## CHLRE_12g517150v5 – Uncharacterized protein in Chlamydomonas reinhardtii

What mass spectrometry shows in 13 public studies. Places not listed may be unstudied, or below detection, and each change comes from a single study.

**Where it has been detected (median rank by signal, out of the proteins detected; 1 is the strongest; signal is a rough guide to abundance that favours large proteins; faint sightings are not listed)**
cultured cells	rank 260 of 2600 (11 studies, middle half 180 to 280)

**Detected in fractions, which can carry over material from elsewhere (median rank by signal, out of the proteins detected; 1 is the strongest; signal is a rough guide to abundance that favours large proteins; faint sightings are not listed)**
cultured cells, thylakoids	rank 580 of 2200 (1 study)

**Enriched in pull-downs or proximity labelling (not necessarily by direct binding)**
uL5c-HA pull-down vs untagged control, both at 25 °C [anti-HA pull-downs of plastid ribosomes (uL5c-HA) from Chlamydomonas reinhardtii CC-1690 cells vs anti-HA pull-downs from Chlamydomonas reinhardtii CC-1690 cells without HA-tagged protein]: 8.1x (n=3)
uL5c-HA pull-down vs untagged control, both after 15 min at 40 °C [anti-HA pull-downs of plastid ribosomes (uL5c-HA) from Chlamydomonas reinhardtii CC-1690 cells vs anti-HA pull-downs from Chlamydomonas reinhardtii CC-1690 cells without HA-tagged protein]: 5.6x (n=3)
uL5c-HA pull-down vs untagged control, both after 180 min at 40 °C [anti-HA pull-downs of plastid ribosomes (uL5c-HA) from Chlamydomonas reinhardtii CC-1690 cells vs anti-HA pull-downs from Chlamydomonas reinhardtii CC-1690 cells without HA-tagged protein]: 16x (n=3)